Ache, Acetylcholinesterase, Rattus norvegicus

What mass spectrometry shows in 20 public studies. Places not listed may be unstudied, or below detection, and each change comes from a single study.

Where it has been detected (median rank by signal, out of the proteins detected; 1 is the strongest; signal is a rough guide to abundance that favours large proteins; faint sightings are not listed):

  cerebrospinal fluid | #230 of 730 (2 studies, 200 to 260)
  nucleus accumbens | #1500 of 5900 (2 studies, 1500 to 1600)
  blood | #790 of 1400 (1 study)
  brain | #1900 of 2800 (3 studies, 1600 to 2100)
  spinal cord | #2600 of 5500 (4 studies, 1900 to 4200)
  hippocampus | #2800 of 5200 (4 studies, 2100 to 3000)
  cerebellar white matter | #3000 of 4900 (1 study)
  cultured neuronal cells | #3500 of 6300 (1 study)
  frontal cortex | #3600 of 5800 (2 studies, 3100 to 4000)
  INS-1E cells | #6000 of 10000 (1 study)

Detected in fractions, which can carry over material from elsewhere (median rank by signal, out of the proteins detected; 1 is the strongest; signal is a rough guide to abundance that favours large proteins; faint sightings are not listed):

  cultured neuronal cells, culture medium | #540 of 2900 (1 study)